== TNMD – Tenomodulin in Equus caballus [Q95M14] ==

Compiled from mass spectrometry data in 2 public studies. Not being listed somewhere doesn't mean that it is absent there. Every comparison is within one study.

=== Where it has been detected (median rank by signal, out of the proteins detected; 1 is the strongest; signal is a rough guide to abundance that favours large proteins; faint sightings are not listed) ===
* common digital extensor tendon — rank 150 of 3800 (1 study)
* deep digital flexor tendon — rank 770 of 3900 (1 study)
* articular cartilage — rank 1500 of 3000 (1 study)
* superficial digital flexor tendon — rank 2000 of 4600 (1 study)

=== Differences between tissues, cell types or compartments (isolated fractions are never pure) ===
* deep digital flexor tendon vs common digital extensor tendon — Equus caballus — 6.4x lower (n=19)
* superficial digital flexor tendon vs common digital extensor tendon — Equus caballus — 23x lower (n=19)